# Drosophila melanogaster Dmel\CG10916 – LD46221p [Q7K1R6]

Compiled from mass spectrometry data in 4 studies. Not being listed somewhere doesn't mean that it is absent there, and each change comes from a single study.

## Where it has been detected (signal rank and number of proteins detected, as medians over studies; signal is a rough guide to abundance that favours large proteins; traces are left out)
  S2R+ cells | #2600 of 4200 (1 study)
  testis | #3400 of 5700 (1 study)
  prepupa | #3700 of 6900 (1 study)

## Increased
  Lsp2 knockdown vs control — Drosophila melanogaster prepupae — 1.6× (n=6)
  RpS3 heterozygous mutant vs wild type — wing imaginal discs of third-instar larvae of Drosophila melanogaster — 2.5× (n=3)

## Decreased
  additional heterozygous Xrp1 M2-73 mutation vs RpS3 heterozygous mutant alone — wing imaginal discs of third-instar larvae of Drosophila melanogaster — 3.1× (n=3)